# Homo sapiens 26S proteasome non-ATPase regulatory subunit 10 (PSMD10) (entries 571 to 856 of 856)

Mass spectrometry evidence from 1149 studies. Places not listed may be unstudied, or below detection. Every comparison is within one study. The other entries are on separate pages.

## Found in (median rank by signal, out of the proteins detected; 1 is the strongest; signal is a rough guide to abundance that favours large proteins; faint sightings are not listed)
• MDA-MB-415 cells | no. 2100 of 4000 (1 study)
• H1975 cells | no. 1800 of 3000 (1 study)
• Huh7 cells (Homo sapiens with SARS coronavirus) | no. 2700 of 6500 (1 study)
• right ventricle myocardium | no. 1700 of 2600 (1 study)
• MD55A3 cells | no. 3000 of 7700 (1 study)
• fibroblasts (Homo sapiens with Murine respirovirus) | no. 2900 of 7300 (1 study)
• liver | no. 2400 of 4900 (14 studies, middle half 2000 to 2600)
• Hep3B2.1-7 cells | no. 2800 of 6600 (1 study)
• fibroblasts | no. 2900 of 7000 (4 studies, 2000 to 4600)
• CD4+ CAR-T cells | no. 2400 of 5100 (1 study)
• cerebral cortex | no. 2500 of 5500 (3 studies, 2000 to 2700)
• MRC-5 cells | no. 2400 of 4700 (2 studies, 1700 to 3100)
• UPMM3 cells | no. 1900 of 3200 (1 study)
• HepG2 cells | no. 2800 of 6400 (18 studies, middle half 1900 to 3200)
• brainstem | no. 2200 of 4000 (1 study)
• placenta barrier model | no. 2900 of 7000 (1 study)
• KYSE-270 cells | no. 3200 of 8300 (1 study)
• frontal cortex | no. 2100 of 3700 (2 studies, 2000 to 2200)
• cholangiocytes | no. 3000 of 7500 (1 study)
• colon mucosa | no. 2100 of 3700 (4 studies, 2000 to 2400)
• astrocytes (Homo sapiens with Human immunodeficiency virus 1 with Severe acute respiratory syndrome coronavirus 2) | no. 2600 of 5600 (1 study)
• aortic smooth muscle cells | no. 2500 of 5300 (1 study)
• colorectal cancer organoids | no. 2800 of 6200 (3 studies, 1600 to 3200)
• liver metastasis | no. 2900 of 7000 (1 study)
• LX-2 cells | no. 3000 of 7300 (2 studies, 2800 to 3200)
• PeTa cells | no. 2100 of 3700 (1 study)
• aortic valve | no. 2200 of 3800 (1 study)
• THP-1 macrophages (Homo sapiens with Vaccinia virus) | no. 3000 of 7200 (1 study)
• C3A cells | no. 2100 of 3400 (1 study)
• breast tumor | no. 2300 of 4000 (4 studies, 1400 to 2400)
• sonicate fluid | no. 1900 of 2700 (1 study)
• astrocytes | no. 2700 of 5600 (1 study)
• D283 Med cells | no. 3500 of 9600 (1 study)
• H441 cells | no. 3100 of 7700 (2 studies, 2000 to 4300)
• induced regulatory T cells | no. 2100 of 3500 (1 study)
• colon cancer cells | no. 2800 of 6100 (1 study)
• CD4+ T cells | no. 2600 of 5300 (2 studies, 1600 to 3600)
• lung adenocarcinoma cells | no. 3000 of 7100 (2 studies, 3000 to 3100)
• ARPE-19 cells | no. 2900 of 6600 (2 studies, 2800 to 3100)
• hepatocyte spheroids | no. 2200 of 3700 (1 study)
• ileum | no. 2100 of 3500 (1 study)
• TT cells | no. 3200 of 8100 (1 study)
• adipose-derived stem cells | no. 2000 of 3100 (1 study)
• dermal lymphatic endothelial cells | no. 2500 of 4600 (1 study)
• DKFZ-BT40 cells | no. 2700 of 5600 (1 study)
• exocrine pancreas parenchyma | no. 2800 of 5900 (1 study)
• HFFF-TERT fibroblasts (Homo sapiens with Human betaherpesvirus 5) | no. 3100 of 7000 (2 studies, 3000 to 3100)
• embryoid bodies | no. 3100 of 7200 (1 study)
• iPSC-derived cardioids | no. 2500 of 4600 (1 study)
• brain microvascular endothelial cells | no. 2600 of 5100 (4 studies, 1800 to 2700)
• NLF cells | no. 2200 of 3600 (1 study)
• SK-N-BE(2) cells (Homo sapiens with Human alphaherpesvirus 3) | no. 2700 of 5600 (1 study)
• LN-229 cells | no. 2000 of 2900 (1 study)
• SUM159PT cells | no. 2800 of 5600 (5 studies, 2000 to 4200)
• bone marrow mesenchymal stem cells | no. 2700 of 5500 (2 studies, 2400 to 3100)
• pancreatic cancer cell lines | no. 2200 of 3500 (1 study)
• DKFZ-BT66 cells | no. 2800 of 5700 (1 study)
• low-density neutrophils | no. 2100 of 3200 (1 study)
• pancreatic tumor epithelium | no. 2100 of 3200 (1 study)
• GSC456 glioblastoma stem cells | no. 3100 of 7000 (1 study)
• osteoblasts | no. 3200 of 7100 (1 study)
• HepAD38 cells | no. 2500 of 4400 (1 study)
• kidney | no. 2100 of 3200 (3 studies, 1800 to 3600)
• HFFF2 cells | no. 3200 of 6700 (1 study)
• bladder cancer cell lines | no. 2700 of 4900 (1 study)
• coronary artery smooth muscle cells | no. 2300 of 3600 (2 studies)
• renal proximal tubular epithelial cells | no. 3400 of 7500 (1 study)
• exocrine pancreas | no. 3000 of 5800 (2 studies, 2200 to 3800)
• renal proximal tubular epithelial cells (Homo sapiens with BK polyomavirus) | no. 3400 of 7500 (1 study)
• HMC3 cells | no. 3500 of 8100 (2 studies, 3100 to 4000)
• OVCAR-8 cells | no. 3100 of 6300 (2 studies, 3100 to 3200)
• PNT1A cells | no. 2900 of 5300 (1 study)
• MRC-5 cells (Homo sapiens with Simian adenovirus Y25 with Severe acute respiratory syndrome coronavirus 2) | no. 3100 of 5900 (1 study)
• thyroid gland | no. 2500 of 4100 (2 studies, 2200 to 2900)
• Caco-2 cells (Homo sapiens with Severe acute respiratory syndrome coronavirus 2) | no. 2800 of 5100 (4 studies, 2100 to 3000)
• Hs 578T cells | no. 3000 of 5600 (2 studies, 2200 to 3800)
• gingival fibroblasts (Homo sapiens with Human alphaherpesvirus 1) | no. 2900 of 5200 (1 study)
• giant cell tumor of bone cells | no. 3400 of 7000 (1 study)
• SK-MEL-2 cells | no. 3300 of 6600 (1 study)
• cardiac fibroblasts | no. 2500 of 3900 (1 study)
• pancreatic stroma | no. 3000 of 5300 (1 study)
• jejunal enteroids | no. 3300 of 6700 (1 study)
• testis | no. 3100 of 5700 (1 study)
• tumor | no. 3200 of 6200 (1 study)
• glioma stem cells | no. 3400 of 7000 (3 studies, 2500 to 4800)
• prefrontal cortex | no. 3800 of 8500 (1 study)
• HSMM-C3 cells | no. 2700 of 4100 (1 study)
• VCaP cells | no. 3300 of 6300 (2 studies, 2900 to 3700)
• jejunal mucosa | no. 3400 of 6400 (1 study)
• WaGa cells (Homo sapiens with Merkel cell polyomavirus) | no. 2700 of 4200 (1 study)
• myocardium | no. 3300 of 6000 (1 study)
• kidney tubulointerstitium | no. 3500 of 6800 (1 study)
• mesangial cells | no. 3600 of 6800 (1 study)
• right atrial appendage | no. 2800 of 3900 (1 study)
• fibroblasts (Homo sapiens with Human betaherpesvirus 5) | no. 3700 of 6900 (1 study)
• SK-N-BE(2)-C cells | no. 3100 of 4700 (1 study)
• MEL202 R625G-DEG cells | no. 4000 of 7900 (1 study)
• A549 cells (Homo sapiens with Simian adenovirus Y25 with Severe acute respiratory syndrome coronavirus 2) | no. 3600 of 6400 (1 study)
• dentate gyrus | no. 3200 of 4900 (1 study)
• RH36 cells | no. 3000 of 4300 (1 study)
• 1BR3-hTERT cells | no. 3900 of 7400 (1 study)
• transplanted colon organoids | no. 3200 of 4700 (1 study)
• dermal microvascular endothelial cells | no. 3900 of 6700 (2 studies, 3900 to 4000)
• Huh7 cells (Homo sapiens with MERS coronavirus) | no. 4000 of 6900 (1 study)
• OCI-Ly1 cells | no. 4300 of 7900 (1 study)
• AMO-1 cells | no. 3500 of 5300 (1 study)
• tumor pericytes | no. 3600 of 5600 (1 study)
• thoracic aorta | no. 4000 of 6800 (1 study)
• kidney cortex | no. 3800 of 6200 (1 study)
• MEG-01 cells | no. 4200 of 7300 (2 studies, 3800 to 4600)
• HPAC cells | no. 3900 of 6100 (1 study)
• HFF-1 cells (Homo sapiens with Human betaherpesvirus 5) | no. 3500 of 5100 (1 study)
• HFFF2 cells (Homo sapiens with Human betaherpesvirus 5) | no. 4100 of 6800 (1 study)
• pluripotent stem cells | no. 3800 of 5600 (1 study)
• BE(2)-C cells | no. 4400 of 7400 (1 study)
• proximal tubular epithelial cells | no. 4100 of 6400 (1 study)
• DU145 cells | no. 4200 of 6200 (2 studies, 3900 to 4500)
• OV231 cells | no. 4600 of 7200 (1 study)
• SU.86.86 cells | no. 4900 of 7900 (1 study)
• JJN-3 cells | no. 5200 of 8400 (1 study)
• NCI-H929 cells | no. 5400 of 8500 (1 study)
• Flp-In T-REx 293 cells | no. 5400 of 8300 (1 study)
• trophectoderm-like cells | no. 5900 of 8600 (1 study)

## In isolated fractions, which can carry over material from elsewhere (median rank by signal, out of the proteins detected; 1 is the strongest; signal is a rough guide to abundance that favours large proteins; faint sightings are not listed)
• MDA-MB-231 cells, cytosol | no. 540 of 4200 (1 study)
• MDS-L cells, nucleus | no. 410 of 2400 (1 study)
• Expi293F cells, extracellular vesicles | no. 470 of 2900 (1 study)
• iPSC-derived motor neurons, synaptosomes | no. 630 of 3300 (1 study)
• Jurkat cells, extracellular vesicles | no. 740 of 4600 (1 study)
• iPSC-derived astrocytes, culture medium | no. 650 of 3100 (1 study)
• LAPC-4 cells, extracellular vesicles | no. 930 of 5600 (1 study)
• fibroblasts, cytosol | no. 1000 of 6100 (1 study)
• fibroblasts, cytosol (Homo sapiens with Murine respirovirus) | no. 1000 of 5900 (1 study)
• brain, sarkosyl-insoluble fraction | no. 710 of 2500 (1 study)
• HEK293 cells, cytosol | no. 850 of 3500 (1 study)
• KE-37 cells, centrosomes | no. 790 of 3000 (1 study)
• HUVEC, culture medium | no. 880 of 3100 (1 study)
• retina, RIPA buffer extract | no. 1100 of 4600 (1 study)
• SW480 cells, culture medium | no. 1100 of 5100 (1 study)
• iPSC-derived astrocytes, extracellular vesicles | no. 960 of 3600 (1 study)
• LS1034 cells, culture medium | no. 1200 of 5700 (1 study)
• HEK293 cells, soluble fraction | no. 1100 of 4200 (1 study)
• neuroblastoma xenograft, plasma membrane | no. 1200 of 4500 (1 study)
• iPSC-derived astrocytes, extracellular vesicles (Homo sapiens with JC polyomavirus) | no. 1100 of 3600 (1 study)
• HEK293F cells, cytoplasm | no. 1400 of 5700 (1 study)
• BLaER1 cells, chromatin | no. 1300 of 4800 (1 study)
• cancer-associated fibroblasts, culture medium | no. 1200 of 4100 (1 study)
• engineered vascular tissue, ECM-enriched extract (guanidine) | no. 1800 of 7800 (1 study)
• HEK293T cells, microsomes | no. 1600 of 6400 (1 study)
• IMR-90 cells, insoluble fraction | no. 1800 of 7300 (1 study)
• engineered vascular tissue, soluble extract | no. 2100 of 8100 (1 study)
• IMR-90 cells, soluble fraction | no. 2000 of 7100 (1 study)

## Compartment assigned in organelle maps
• cytosol | U2OS cells, Flp-In 293 cells, HEK293 cells, SGBS adipocytes, THP-1 cells, CFBE41o- cells, A549 cells
• proteasome | U2OS cells

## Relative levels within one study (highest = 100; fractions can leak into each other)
• prostate cancer cell lines 100, haematopoietic and lymphoid cancer cell lines 99, breast cancer cell lines 76, pleura cancer cell lines 72, down to biliary tract cancer cell lines 42
• BT-20 cells 100, HCC1419 cells 77, MCF7 cells 74, HCC38 cells 70, down to HCC1143 cells 48
• SET-2 cells 100, RS4;11 cells 87, U-937 cells 79, PL-21 cells 79, down to OCI-AML2 cells 33
• G-361 cells 100, SK-MEL-1 cells 96, SK-MEL-3 cells 78, A375 cells 60, down to SH-4 cells 45
• Kasumi-10 cells 100, ALL-PO cells 83, RPMI-8402 cells 82, MOLT-13 cells 81, down to 697 cells 51
• COR-L24 cells 100, TT cells 56, KYSE-270 cells 55, SU.86.86 cells 17
• HEK293T cells 100, Jurkat cells 50, SK-N-AS cells 45, CAL-33 cells 45
• HEK293T cells 100, RPE1 cells 46, HCT116 cells 45, U2OS cells 32
• SNU-182 cells 100, PLC/PRF/5 cells 83, HLE cells 53, HuH-6 cells 45, down to Hep3B cells 20
• NCI-H1975 cells 100, A431 cells 77, K562 cells 64, NCI-H2030 cells 60, down to BLM cells 30
• PANC-1 cells 100, MIA PaCa-2 cells 89, Panc 10.05 cells 79, SW1990 cells 69, down to HPAC cells 30
• SNU-182 cells 100, PLC/PRF/5 cells 83, HLE cells 53, Huh-6 cells 45, down to PH5CH-LTm cells 17
• fractions of neural stem cells: cytosol 100, whole 90, nucleus 20
• K562 cells 100, MOLM-16 cells 66, NOMO-1 cells 48
• BT-549 cells 100, MDA-MB-231 cells 67, MCF10A cells 9
• fractions of HEK293T cells: whole 100, microsomes 90, REEP5-positive ER membrane vesicles 37

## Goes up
• dBET6-resistant vs parental — human A1847 ovarian cancer cells — 2.1-fold (n=4)
• SARS-CoV-2 infection vs mock — primary human brain astrocytes cultured from healthy cortical tissue — 1.6-fold (n=3)
• BT-549 triple-negative breast cancer cells vs non-tumorigenic MCF-10A cells — human BT-549 breast cancer cells vs human MCF-10A breast epithelial cells — 11-fold (n=9)
• SARS-CoV-2 infection (24 h) vs mock — human Calu-3 cells — 2-fold (n=3)
• day 70 vs day 0 of differentiation — human cerebral organoids derived from stem cells — 1.6-fold (n=4)
• day 120 vs day 0 of differentiation — human cerebral organoids derived from stem cells — 1.6-fold (n=4)
• cortical organoids (IDMA medium) vs undifferentiated iPSCs — 10-week cortical organoids differentiated from human induced pluripotent stem cells vs human induced pluripotent stem cells (UCLiOO017-A-1 line) — 7.1-fold (n=3)
• cortical organoids (BrainPhys medium) vs undifferentiated iPSCs — 10-week cortical organoids differentiated from human induced pluripotent stem cells vs human induced pluripotent stem cells (UCLiOO017-A-1 line) — 4.1-fold (n=3)
• embryoid body differentiation vs undifferentiated stem cells — embryoid bodies differentiated from human H9 embryonic stem cells vs human H9 embryonic stem cells — 1.4-fold (n=3)
• heat shock vs control — crude chromatin fraction of human HEK293 cells — 4.9-fold (n=3)
• heat shock followed by recovery vs control — crude chromatin fraction of human HEK293 cells — 4-fold (n=3)
• 14 days on 2D polystyrene vs day 0 — CD34-positive hematopoietic stem cells from mobilized peripheral blood of healthy donors, expanded in vitro — 1.6-fold (n=4)
• HNF4A DNA-binding domain deletion vs wild type, at day 16 — immature hepatocytes (day 16 of differentiation) derived from human embryonic stem cells — 1.8-fold (n=4)
• Inflachromene (5 days) vs untreated — proliferative early-passage human IMR90 lung fibroblasts — 2.2-fold (n=3)
• day 1 vs day 0 of neuronal differentiation — H9 human embryonic stem cells differentiating into induced neurons by NGN2 induction — 1.4-fold (n=2)
• day 2 vs day 0 of neuronal differentiation — H9 human embryonic stem cells differentiating into induced neurons by NGN2 induction — 1.7-fold (n=2)
• day 4 vs day 0 of neuronal differentiation — H9 human embryonic stem cells differentiating into induced neurons by NGN2 induction — 2.3-fold (n=2)
• day 6 vs day 0 of neuronal differentiation — H9 human embryonic stem cells differentiating into induced neurons by NGN2 induction — 2.4-fold (n=2); this study has 3 more such comparisons
• iPSC 201B7 vs parental dermal fibroblasts — human induced pluripotent stem cells 201B7 vs human dermal fibroblasts HDF1388 in culture — 2-fold (n=3)
• passage 0 vs day 17 of differentiation — human induced pluripotent stem cells differentiated into keratinocytes in culture — 1.7-fold (n=5)
• PMA vs untreated, in SNORD127-inactivated cells — human K562 cells with SNORD127 gene inactivated — 1.6-fold (n=3)
• ATP6V1E1 knockdown vs non-targeting control — lysosomes isolated by Lyso-IP from human K562 CRISPRi cells (total lysosomal extract) — 1.8-fold (n=3)
• chromophobe renal cell carcinoma tumour vs adjacent healthy kidney tissue — adjacent non-tumour kidney tissue from patients with chromophobe renal cell carcinoma — 2-fold (n=10)
• differentiation day 3 (72 h) vs proliferating myoblasts (day -1) — immortalized human KM155C25 skeletal muscle satellite cells — 1.4-fold (n=3)
• differentiation day 4 (96 h) vs proliferating myoblasts (day -1) — immortalized human KM155C25 skeletal muscle satellite cells — 1.5-fold (n=3)
• LNCaP prostate cancer cells vs benign RWPE-1 cells, both in MEM — human LNCaP prostate cancer cells vs human RWPE-1 benign prostate epithelial cells — 2.1-fold (n=3)
• M1 macrophages vs monocytes — monocyte-derived myeloid cells from healthy human blood donors vs monocytes from healthy human blood donors — 2.7-fold (n=3)
• M2 macrophages vs monocytes — monocyte-derived myeloid cells from healthy human blood donors vs monocytes from healthy human blood donors — 2.6-fold (n=3)
• MDA-MB-231 triple-negative breast cancer cells vs non-tumorigenic MCF-10A cells — human MDA-MB-231 breast cancer cells vs human MCF-10A breast epithelial cells — 7.2-fold (n=9)
• radioresistant vs parental (radiosensitive) — human MDA-MB-231 triple-negative breast cancer cells — 3.5-fold (n=3)
• day 10 vs day 1 of differentiation, with IGF1 — primary human myotubes differentiated in culture from skeletal muscle myoblasts in serum-free medium — 1.5-fold (n=4)
• PC3 prostate cancer cells vs benign RWPE-1 cells, both in MEM — human PC3 prostate cancer cells vs human RWPE-1 benign prostate epithelial cells — 1.8-fold (n=3)
• STAU1 knockdown vs control — human RD embryonal rhabdomyosarcoma cells — 1.6-fold (n=3)
• day 8 vs day 0 of neuronal induction, 2D culture — human ReNcell neural stem cells differentiated into neurons — 1.6-fold (n=2)
• day 18 vs day 0 of neuronal induction, 2D culture — human ReNcell neural stem cells differentiated into neurons — 1.7-fold (n=2)
• differentiated vs undifferentiated, wild type — human SH-SY5Y neuroblastoma cells — 1.6-fold (n=3)
• periprosthetic joint infection vs non-infectious arthroplasty failure — sonicate fluid from arthroplasty components removed at revision surgery from people — 2.7-fold (n=24)
• 4 days vs 0 min of differentiation — human pluripotent stem cells differentiating into cerebral organoids — 1.4-fold (n=4)
• 8 days vs 0 min of differentiation — human pluripotent stem cells differentiating into cerebral organoids — 1.5-fold (n=4)
• SW620 vs SW480 cells — human SW620 colorectal adenocarcinoma cells vs human SW480 colorectal adenocarcinoma cells — 1.3-fold (n=3)
• Semliki Forest virus infection vs mock — human THP-1 cells — 1.6-fold (n=4)
• TNF plus cycloheximide (4 h) vs before treatment — culture supernatant of human THP-1 cells — 5.7-fold (n=4)
• reconditioning with whole blood vs decellularized — tissue-engineered human veins — 2.1-fold (n=15)

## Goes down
• IFN-beta deltaS13 10x vs mock — human A549 lung epithelial cells carrying an ISG15-promoter Renilla reporter (AIR cells) — 1.8-fold (n=3)
• osteogenic induction for 14 days vs growth medium (day 0), control shRNA cells — human ASC/TERT1 adipose-derived mesenchymal stem cells carrying a control shRNA vector — 1.5-fold (n=3)
• EBV infection (2 days) vs uninfected — primary B cells isolated from human peripheral blood and cultured — 1.3-fold (n=3)
• EBV infection (4 days) vs uninfected — primary B cells isolated from human peripheral blood and cultured — 1.6-fold (n=3)
• EBV infection (7 days) vs uninfected — primary B cells isolated from human peripheral blood and cultured — 1.5-fold (n=3)
• EBV infection (14 days) vs uninfected — primary B cells isolated from human peripheral blood and cultured — 1.4-fold (n=3)
• activated platelet-rich plasma vs platelet-poor plasma — blood plasma fractions of elderly patients after depletion of abundant proteins — 1.6-fold (n=32)
• CHIP knockout vs wild type, both with DMSO — human cultured cell line — 1.7-fold (n=3)
• CHIP knockout vs wild type, both treated with 17-AAG — human cultured cell line — 1.7-fold (n=3)
• cerebral amyloid angiopathy vs non-demented controls (Braak 0-3) — frontal cortex tissue homogenates from human donors — 1.9-fold (n=5)
• FLAG-UPF3A overexpression vs wild type — human HEK293 cells — 1.7-fold (n=4)
• NDUFA8 knockout vs wild type — human HEK293T cells — 1.5-fold (n=3)
• ATP5PD knockout vs wild type — human HEK293T cells — 2-fold (n=3)
• serum-free substitute vs fetal bovine serum at seeding, 1 week culture — 3D spheroids of primary human hepatocytes — 1.5-fold (n=4)
• HCMV infection (48 h) vs mock, in ZAP knockout cells — human HFF-1 foreskin fibroblasts — 1.5-fold (n=4)
• HCMV infection (72 h) vs mock, in ZAP knockout cells — human HFF-1 foreskin fibroblasts — 2-fold (n=4)
• MG132 (from 2 h after infection) vs no MG132, in vaccinia virus infection at 12 h — human HFFF-TERT fibroblasts — 1.3-fold (n=3)
• Ngn2-induced neurons (18 days) vs hiPSCs — human hiPSC-derived Ngn2-induced neurons vs human hiPSCs — 1.6-fold (n=2)
• lesional psoriasis skin vs healthy control skin — laser-microdissected inner epidermis (excluding stratum corneum) of human skin biopsies — 1.6-fold (n=8)
• day 60 vs day 5 of maturation, cTnC D65A mutant — human iPSC-derived cardiomyocytes — 3.3-fold (n=3)
• day 10 of neuronal differentiation vs undifferentiated iPSCs — human KOLF2.1J iPSCs differentiated into neurons in culture — 1.9-fold (n=5)
• day 14 of neuronal differentiation vs undifferentiated iPSCs — human KOLF2.1J iPSCs differentiated into neurons in culture — 2.8-fold (n=5)
• day 21 of neuronal differentiation vs undifferentiated iPSCs — human KOLF2.1J iPSCs differentiated into neurons in culture — 6.9-fold (n=5)
• day 28 of neuronal differentiation vs undifferentiated iPSCs — human KOLF2.1J iPSCs differentiated into neurons in culture — 3.9-fold (n=5)
• day 4 of differentiation vs day 0 iPSCs — human Ff-I01 iPSCs differentiated into hepatocyte-like cells in 2D culture — 1.3-fold (n=2)
• day 7 of differentiation vs day 0 iPSCs — human Ff-I01 iPSCs differentiated into hepatocyte-like cells in 2D culture — 2.2-fold (n=3)
• day 9 of differentiation vs day 0 iPSCs — human Ff-I01 iPSCs differentiated into hepatocyte-like cells in 2D culture — 2-fold (n=3)
• day 11 of differentiation vs day 0 iPSCs — human Ff-I01 iPSCs differentiated into hepatocyte-like cells in 2D culture — 2.4-fold (n=3); this study has 3 more such comparisons
• severe alcohol-related hepatitis vs alcohol-related cirrhosis — RIPA-insoluble protein fraction of human liver tissue — 2.5-fold (n=11)
• MALAT1 knockdown vs negative control — human LM3 hepatocellular carcinoma cells — 1.6-fold (n=3)
• co-culture with neural progenitor cells vs spheroids alone — human MCF-7 breast cancer cells FACS-sorted from 3D spheroids — 1.4-fold (n=4)
• 5 uM brequinar (24 h) vs DMSO — human PaTu-8902 pancreatic cancer cells — 1.4-fold (n=3)
• 500 nM brequinar (7 days) vs DMSO — human PaTu-8902 pancreatic cancer cells — 1.7-fold (n=3)
• 5 uM brequinar (7 days) vs DMSO — human PaTu-8902 pancreatic cancer cells — 1.4-fold (n=3)
• 10 µM TBBPA vs DMSO (8 days) — in vitro differentiated human SGBS adipocytes — 1.5-fold (n=4)
• FB23-2 (8 µM, 24 h) vs DMSO — patient-derived SU-DIPGXIII diffuse midline glioma cells — 2.1-fold (n=3)
• oxaliplatin vs untreated, both with OGT knockdown — human SW620 colorectal cancer cells — 1.8-fold (n=3)
• TA shRNA knockdown vs no knockdown, both with doxycycline for 9 days — human WaGa Merkel cell carcinoma cells — 1.5-fold (n=3)

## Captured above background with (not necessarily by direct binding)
• GFP-DARPin F10 pull-down vs control DARPin pull-down — anti-GFP pull-downs from human cells expressing GFP-tagged DARPins — quantified only in DARPin F10 (n=3)
• Ub-ADPr probe pull-down vs Ub75 control probe, without H2O2 — streptavidin pull-downs of biotinylated ubiquitin probes from human cell lysate — quantified only in Ub-ADPr no H2O2 (n=3)
• RPN11-tag pull-down vs untagged wild-type control, both crosslinked — streptavidin pull-downs from human HCT116 cells — 42-fold (n=2)
• RPN11-biotin pull-down vs untagged wild-type control, not crosslinked — streptavidin pull-downs from human HCT116 cells — quantified only in RPN11 bait (n=2)
• ubiquitin bait vs empty beads — affinity enrichments from human HEK293 cell extracts — 11-fold (n=3)
• PSMA4-miniTurbo pull-down vs miniTurbo-only control pull-down, both untreated — streptavidin pull-downs of biotinylated proteins from human HEK293 (Flp-In T-REx) cells expressing PSMA4-miniTurbo vs streptavidin pull-downs of biotinylated proteins from human HEK293 (Flp-In T-REx) cells expressing miniTurbo alone — 5.3-fold (n=4)
• APEX2-ULK1 vs APEX2 alone, both with FIP200 siRNA — APEX2 proximity-labelling streptavidin pull-downs from human HEK293 Flp-In T-REx cells — 2.9-fold (n=3)
• ubiquitin pull-down vs empty beads — Strep-Tactin pull-downs from human HEK293T cell lysate — 6.6-fold (n=3)
• Strep-tagged ubiquitin pull-down vs empty beads — Strep-Tactin pull-downs from human HEK293T whole cell extract — 6.4-fold (n=3)
• PSMA4-BirA* pull-down vs BirA* alone — streptavidin pull-downs from human HEK293T (Flp-In T-REx 293) cells with tetracycline-induced expression of the biotin ligase BirA*, grown with biotin — 3.1-fold (n=4)
• PSMC2-BirA* pull-down vs BirA* alone — streptavidin pull-downs from human HEK293T (Flp-In T-REx 293) cells with tetracycline-induced expression of the biotin ligase BirA*, grown with biotin — 17-fold (n=4)
• FLAG-YARS1 pull-down vs FLAG tag alone — anti-FLAG pull-downs from human HEK293T cells transfected with FLAG-tagged YARS1 vs anti-FLAG pull-downs from human HEK293T cells transfected with FLAG tag only — quantified only in FLAG-YARS1 (n=3)
• AIFM1-HA pull-down vs mock — anti-HA pull-downs from human HEK293T AIFM1 knockout cells — 3.4-fold (n=4)
• SunTag-lamin A vs untagged lamin A — streptavidin pull-downs from methanol-fixed human HEK293T cells expressing lamin A, labelled in trans with scFv-APEX2 — 2.1-fold (n=4)
• EV RNA-tagged pull-down vs control, 1 h co-incubation — RNA-binding protein pull-downs from human Jurkat T cells co-incubated with EVs from RBE cells — 2.2-fold (n=3)
• ERα BAR vs no-primary-antibody control — BAR pull-downs from human MCF7 cells — quantified only in ERα BAR (n=3)
• anti-PCGF6 pull-down vs rabbit IgG, DMSO-treated cells — RIME pull-downs from human OCI-Ly7 lymphoma cells — quantified only in PCGF6 DMSO (n=4)
• endocytosed biotinylated capture vs control capture, normoxia — streptavidin pull-downs from human U87MG glioma cells — 2.5-fold (n=3)
• FRS2-APEX2 pull-down vs FRS2-mNeonGreen no-APEX control, in serum-free medium — streptavidin pull-downs of biotin-phenol-labeled proteins from human UW228 medulloblastoma cells expressing FRS2 fusions — 2.1-fold (n=3)

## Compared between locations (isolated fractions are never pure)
• primary adipocytes vs stromal vascular fraction — Homo sapiens — 1.8-fold higher (n=7)
• nucleus vs cytosol, resting cells — Homo sapiens CD4+ T cells — 5.2-fold lower (n=3)
• membrane/organelle fraction vs cytosol, resting cells — Homo sapiens CD4+ T cells — 3.4-fold lower (n=3)
• immortalized HCMEC/D3 cells vs primary HBMVEC — Homo sapiens — 1.8-fold lower (n=3)
• nuclear fraction vs cytoplasmic fraction — Homo sapiens HEK293F cells — 1.5-fold lower (n=4)
• HT-29 cells vs iPSCs — Homo sapiens — 1.5-fold higher (n=3)
• Huh-7 Lunet hepatoma cells vs HEK293 cells — Homo sapiens — 9-fold lower (n=4)
• hiPS cells vs HEK293 cells, both carrying inducible KRAB-dCas9 — Homo sapiens — 2.5-fold lower (n=3)
• neurites vs somata, wild-type ZNF804A — Homo sapiens iPSC-derived cortical neurons — 1.9-fold higher (n=5)
• liver sinusoidal endothelial cells vs hepatocytes — Homo sapiens — 2-fold higher (n=3)
• nucleus vs whole cell input — human neural stem cells — 3.5-fold lower (n=4)
• nucleus vs cytosol — human neural stem cells — 4.3-fold lower (n=4)
• ductal organoids vs exocrine tissue — Homo sapiens — 3-fold higher (n=2)
• stroma vs tumor epithelium — Homo sapiens — 1.6-fold higher (n=15)
• subacromial bursa vs supraspinatus tendon — Homo sapiens — 1.3-fold higher (n=7)
• extracellular vesicles vs whole cell lysate — Homo sapiens trophectoderm stem cells — 1.6-fold higher (n=6)

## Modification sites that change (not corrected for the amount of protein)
• K30 ubiquitylation (GlyGly on lysine) (O75832): atrial fibrillation vs sinus rhythm — left atrial appendage tissue of patients undergoing cardiac valve surgery — 2.3-fold lower (n=3)